## Vsnl1 – Visinin-like protein 1, Mus musculus [P62761]

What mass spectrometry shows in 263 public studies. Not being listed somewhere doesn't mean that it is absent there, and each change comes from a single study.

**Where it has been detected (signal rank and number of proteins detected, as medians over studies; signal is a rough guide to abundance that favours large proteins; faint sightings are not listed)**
frontal cortex: rank 43 of 4200 (3 studies, 25 to 180)
ventral tegmental area: rank 67 of 3200 (1 study)
prefrontal cortex: rank 100 of 5600 (4 studies, 47 to 190)
midbrain: rank 98 of 5100 (1 study)
cerebral cortex: rank 120 of 4500 (15 studies, middle half 100 to 160)
thalamus: rank 130 of 5200 (2 studies, 120 to 140)
corpus callosum: rank 130 of 5100 (2 studies, 95 to 160)
spinal cord: rank 120 of 3300 (6 studies, 66 to 490)
mixed forebrain culture: rank 120 of 3300 (1 study)
olfactory bulb: rank 140 of 4800 (2 studies, 80 to 210)
hippocampal CA pyramidal cell layer: rank 140 of 3800 (1 study)
hypothalamus: rank 140 of 3900 (9 studies, middle half 97 to 170)
brain: rank 160 of 4400 (46 studies, middle half 120 to 230)
brainstem: rank 180 of 5000 (2 studies, 140 to 230)
hippocampal graft (Homo sapiens with Mus musculus): rank 230 of 7600 (1 study)
cerebellum: rank 160 of 3600 (11 studies, middle half 67 to 220)
cortex: rank 130 of 2500 (5 studies, 52 to 220)
hippocampus: rank 170 of 4000 (48 studies, middle half 130 to 220)
medial forebrain bundle: rank 100 of 1500 (1 study)
cultured hippocampal neurons: rank 190 of 4400 (1 study)
ventral mesencephalon: rank 110 of 1500 (1 study)
cortico-hippocampal neurons: rank 190 of 3800 (1 study)
medial prefrontal cortex: rank 150 of 2400 (1 study)
striatum: rank 210 of 4700 (11 studies, middle half 130 to 240)
dentate gyrus: rank 200 of 3800 (2 studies, 200 to 210)
motor cortex: rank 150 of 2100 (1 study)
nucleus accumbens: rank 160 of 1700 (4 studies, 100 to 270)
dentate gyrus granule cell layer: rank 260 of 3700 (1 study)
caudate putamen: rank 160 of 1500 (1 study)
cortical neurons: rank 350 of 4900 (7 studies, 34 to 2400)
neural retina: rank 430 of 6200 (2 studies, 420 to 430)
hippocampal neurons: rank 510 of 7300 (2 studies, 220 to 790)
forebrain excitatory neurons: rank 420 of 4700 (1 study)
forebrain: rank 440 of 4700 (2 studies, 240 to 630)
sciatic nerve: rank 520 of 5500 (6 studies, 300 to 840)
dorsal root ganglion: rank 650 of 7900 (3 studies, 410 to 870)
circle of Willis: rank 490 of 4000 (1 study)
Purkinje cells: rank 480 of 2600 (1 study)
primary neurons: rank 660 of 5000 (2 studies, 420 to 900)
peripheral nerve: rank 550 of 2900 (1 study)
retina: rank 750 of 4500 (12 studies, middle half 560 to 1000)
astrocytes: rank 900 of 6200 (1 study)
hippocampal slice culture: rank 560 of 1800 (1 study)
skin fibroblasts: rank 1300 of 5400 (1 study)
suprachiasmatic nucleus: rank 860 of 1500 (1 study)
inhibitory forebrain neurons: rank 1400 of 3800 (1 study)
cortical cultures: rank 1600 of 4200 (1 study)
brain endothelial cells: rank 2100 of 5500 (3 studies, 1100 to 2300)
lung: rank 2300 of 6300 (15 studies, middle half 1800 to 2500)
cortical neurons (Mus musculus with West Nile virus): rank 2100 of 4800 (1 study)
lens fiber cells: rank 1500 of 2300 (1 study)
microglia: rank 2400 of 6100 (6 studies, 1900 to 4000)
pancreatic islets: rank 3300 of 8400 (3 studies, 2800 to 4600)
cortical cultures (Mus musculus with Human alphaherpesvirus 1): rank 2400 of 4100 (1 study)
cardiac outflow tract: rank 3000 of 6200 (1 study)
paw skin: rank 3200 of 6900 (2 studies, 1700 to 4700)
embryo head: rank 3300 of 7400 (1 study)
right atrium: rank 3700 of 5500 (1 study)
stomach: rank 5300 of 7700 (1 study)

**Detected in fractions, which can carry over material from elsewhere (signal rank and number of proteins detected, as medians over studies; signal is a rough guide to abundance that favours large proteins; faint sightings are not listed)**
cortical neuron soma, soma: rank 44 of 5800 (1 study)
cortical neuron neurites, neurites: rank 53 of 4500 (1 study)
spinal cord, insoluble fraction: rank 78 of 3800 (1 study)
brain, synaptoneurosomes: rank 88 of 4300 (1 study)
inferior colliculus, synaptosome-enriched P2 fraction: rank 97 of 4700 (1 study)
cerebral cortex, cytosol: rank 150 of 8200 (1 study)
brain and spinal cord, myelin: rank 130 of 4400 (1 study)
striatum, synaptosomes: rank 190 of 7800 (1 study)
hippocampus, cytosol: rank 190 of 7800 (1 study)
hippocampus, soluble fraction: rank 91 of 1500 (1 study)
brain, extracellular vesicles: rank 88 of 1300 (5 studies, 42 to 250)
brain, myelin: rank 99 of 1000 (3 studies, 53 to 160)
brain, synaptosomes: rank 130 of 1800 (1 study)
hippocampus, synaptosomes: rank 200 of 3900 (6 studies, 100 to 410)
cerebral cortex, synaptoneurosomes: rank 260 of 5500 (2 studies, 220 to 300)
cerebral cortex, synaptosomes: rank 280 of 6400 (2 studies, 130 to 430)
cerebellum, synaptic membranes: rank 200 of 3000 (1 study)
brain, nucleus: rank 210 of 3100 (1 study)
hippocampus, P2 membrane fraction: rank 210 of 2900 (1 study)
striatum, crude synaptosomes: rank 110 of 830 (1 study)
brain microvessels, microvascular fragments: rank 380 of 9100 (1 study)
striatum, extracellular vesicles: rank 120 of 790 (1 study)
striatum, synaptic membranes: rank 250 of 2700 (2 studies, 140 to 360)
synaptosomes: rank 230 of 2300 (2 studies, 170 to 300)
cerebral cortex, synaptic membranes: rank 180 of 1100 (1 study)
brain, amyloid plaques: rank 150 of 610 (1 study)
prefrontal cortex, synaptic membranes: rank 330 of 3100 (1 study)
hippocampus, FACS-sorted mossy fiber synaptosomes: rank 300 of 2400 (1 study)
cortical neurons, axons: rank 210 of 1100 (1 study)
frontal cortex, synaptosomes: rank 350 of 3000 (1 study)
brain, mitochondria: rank 310 of 2400 (3 studies, 150 to 400)
lung, extracellular vesicles: rank 340 of 2600 (1 study)
hippocampus, synaptic membranes: rank 410 of 2900 (1 study)
striatum synaptosomes, synaptosomes: rank 400 of 2500 (1 study)
brain, membranes: rank 500 of 3900 (3 studies, 64 to 1100)
cortical neurons, membranes: rank 440 of 1900 (1 study)
forebrain, integral membranes: rank 440 of 1900 (1 study)
brain, pericentric heterochromatin: rank 720 of 2800 (1 study)

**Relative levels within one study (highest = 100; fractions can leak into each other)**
cerebellum 100, telencephalon 91, heart 51, skeletal muscle 48, down to spleen 31
brain 100, liver 12, kidney 10
brain 100, kidney 25, liver 19
brain 100, lung 4, stomach 3
dorsal spinal cord 100, sciatic nerve 33, dorsal root ganglion 19, paw skin 4
septum 100, striatum 90, tectum 89, frontal cortex 84, down to olfactory bulb 47

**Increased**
Lamp2a knockout vs wild type, in cortex and hippocampus of mouse brain: 1.5× (n=3)
4 weeks vs 1 week of age, in brain of C57BL/6J mice: 2.1× (n=9)
APP NL-G-F knock-in vs wild type, 12 months old, in CD11b-positive microglia isolated from cerebrum of mice: 1.6× (n=3)
P0 vs E17, in neocortex lysate of CD-1 mice: 4.9× (n=3)

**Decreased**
Fa2h knockout vs wild type, at 13 months of age, in myelin purified from brains of mice: 1.4× (n=3)
insulin glargine vs vehicle, in Atm knockout, in cerebellum of adult mice: 2.7× (n=3)
heterozygous Chchd10 mutant knock-in vs wild type, in heart tissue of mice: 1.3× (n=4)
Foxn1 overexpression vs GFP control, both in normoxia, in cultured mouse keratinocytes co-cultured with dermal fibroblasts: 1.6×
bleomycin (21 days) vs PBS, in wild type, in lung of adult C57BL/6J mice: 1.5× (n=3)
beta-cell Vps41 knockout vs floxed control, in pancreatic islets of female mice: 7.8× (n=3)
spared nerve injury vs sham surgery, 14 days after, in sciatic nerve of 4-week-old female mice: 2× (n=5)
spared nerve injury vs sham surgery, 14 days after, in sciatic nerve of 4-week-old male mice: 2× (n=6)
low-pain neuromas vs uninjured intact nerves, in sciatic nerve tissue of adult mice: 1.6× (n=6)
high-pain neuromas vs uninjured intact nerves, in sciatic nerve tissue of adult mice: 1.6× (n=6)

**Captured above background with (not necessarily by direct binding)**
Advillin-Cre TurboID vs Cre-negative control, both given biotin water, in streptavidin pull-downs from L3-L5 dorsal root ganglia of adult mice fed biotin water: 7.5× (n=8)
APEX2 labeling vs APEX2-negative control, in streptavidin pull-downs from medial forebrain bundle of adult mice with APEX2 expressed in dopaminergic neurons: 4.7× (n=4)
APEX2 labeling vs APEX2-negative control, in streptavidin pull-downs from striatum of adult mice with APEX2 expressed in dopaminergic neurons: 16× (n=4)
APEX2 labeling vs APEX2-negative control, in streptavidin pull-downs from ventral midbrain of adult mice with APEX2 expressed in dopaminergic neurons: 9.8× (n=4)

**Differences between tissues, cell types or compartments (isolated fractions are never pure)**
pericentric heterochromatin vs whole nuclei, brain, in Mus musculus brain: 5.5× lower (n=3)
isolated brain endothelial cells vs full brain tissue, in Mus musculus: 19× lower (n=4)
cerebellum vs hippocampus, males, in Mus musculus synaptic membranes: 1.6× higher (n=4)
dentate gyrus granule cells vs CA pyramidal cells, in Mus musculus: 1.6× lower (n=2)
dorsal spinal cord vs dorsal root ganglia, in Mus musculus: 5.3× higher (n=6)
kidney vs brain, in Mus musculus: 10× lower (n=2)
kidney vs brain, in Mus musculus: 4× lower (n=2)
liver vs brain, in Mus musculus: 8.6× lower (n=2)
liver vs brain, in Mus musculus: 5.2× lower (n=2)
lung vs liver, ZT7, in Mus musculus nuclear extract: quantified only in Lung ZT7 (n=3)